== DG 18:2_20:1 ==

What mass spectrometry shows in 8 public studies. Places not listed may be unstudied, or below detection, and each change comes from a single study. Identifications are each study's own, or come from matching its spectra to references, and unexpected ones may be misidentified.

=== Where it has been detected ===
liver (Mus musculus) — 2 studies
liver tumor (Mus musculus) — 2 studies
bulb (Allium sativum) — 1 study
fruit (Fragaria x ananassa) — 1 study
heart (Mus musculus) — 1 study
adipose tissue (Mus musculus) — 1 study
lung (Mus musculus) — 1 study
blood serum (Rattus norvegicus) — 1 study
blood plasma (Rattus norvegicus) — 1 study
heart (Rattus norvegicus) — 1 study
liver (Rattus norvegicus) — 1 study
fruit (Solanum lycopersicum) — 1 study